Title: Plasma oxylipins in humans after a single dose of mirabegron versus placebo

Healthy adult volunteers received either a single 200 mg oral dose of mirabegron or a placebo, and plasma was drawn 180 minutes later, close to the time of peak drug concentration. Mirabegron is a beta-3 adrenergic receptor agonist used for overactive bladder, and at this dose it activates brown adipose tissue thermogenesis. A targeted panel measured oxylipins derived from polyunsaturated fatty acids, with a focus on products of 12-lipoxygenase.

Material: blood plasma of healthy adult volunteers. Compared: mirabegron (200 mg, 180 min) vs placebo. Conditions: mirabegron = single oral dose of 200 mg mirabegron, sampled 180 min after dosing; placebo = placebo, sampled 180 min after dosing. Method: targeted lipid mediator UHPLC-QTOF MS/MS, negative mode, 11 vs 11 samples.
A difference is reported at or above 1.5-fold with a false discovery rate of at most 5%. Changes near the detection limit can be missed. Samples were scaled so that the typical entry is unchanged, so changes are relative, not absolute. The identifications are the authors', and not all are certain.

Of 84 compounds compared, 1 was higher and none lower in “mirabegron” than in “placebo”.

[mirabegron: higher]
molecule	fold change	replicates agreeing	q
12-HEPE	3.9-fold	10/10	0.01

12-HEPE, which 12-lipoxygenase makes from eicosapentaenoic acid, rises with mirabegron, and it rises in most treated individuals. This fits the idea that beta-adrenergic activation of brown fat releases 12-lipoxygenase products into the circulation. The comparison covers a single time point, and the data alone cannot show which tissue the extra 12-HEPE comes from.